== Danio rerio High mobility group box 1b (hmgb1b) ==

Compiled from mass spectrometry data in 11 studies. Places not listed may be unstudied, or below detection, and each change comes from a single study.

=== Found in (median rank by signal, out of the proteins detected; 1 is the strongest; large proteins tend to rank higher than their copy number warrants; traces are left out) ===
- testis [no. 87 of 1100 (1 study)]
- sperm [no. 210 of 4700 (1 study)]
- larva [no. 320 of 1300 (1 study)]
- PAC2 cells [no. 830 of 6400 (1 study)]
- larval trunk [no. 890 of 5700 (1 study)]
- tectum and habenula [no. 360 of 720 (1 study)]
- eye [no. 710 of 2700 (1 study)]
- endothelial cells [no. 700 of 2000 (1 study)]
- telencephalon [no. 440 of 700 (1 study)]
- atrium [no. 1200 of 5300 (1 study)]
- embryo [no. 680 of 1500 (1 study)]
- ventricle [no. 1400 of 5000 (1 study)]
- liver [no. 1900 of 5200 (1 study)]